**Canis lupus YBX1 (Y-box binding protein 1)**

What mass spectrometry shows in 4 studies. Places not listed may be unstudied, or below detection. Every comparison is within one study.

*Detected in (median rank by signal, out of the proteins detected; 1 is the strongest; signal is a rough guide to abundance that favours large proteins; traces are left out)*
  endothelial colony-forming cells [rank 390 of 7200 (1 study)]

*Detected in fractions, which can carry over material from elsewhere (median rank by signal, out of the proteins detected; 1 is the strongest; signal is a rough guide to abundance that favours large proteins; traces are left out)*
  dog uterine stromal cells, extracellular vesicles [rank 150 of 2200 (1 study)]
  jejunum, mucus [rank 370 of 3500 (1 study)]
  duodenum, mucus [rank 400 of 3300 (1 study)]
  ileum, mucus [rank 450 of 3100 (1 study)]
  proximal colon, mucus [rank 530 of 3200 (1 study)]
  distal colon, mucus [rank 570 of 3600 (1 study)]

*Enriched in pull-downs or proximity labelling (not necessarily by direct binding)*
  Pals1-APEX2-EGFP with H2O2 (0 min) vs no-peroxide control — streptavidin pull-downs of APEX2 proximity-labelled proteins from MDCK-II cells — 6x (n=3)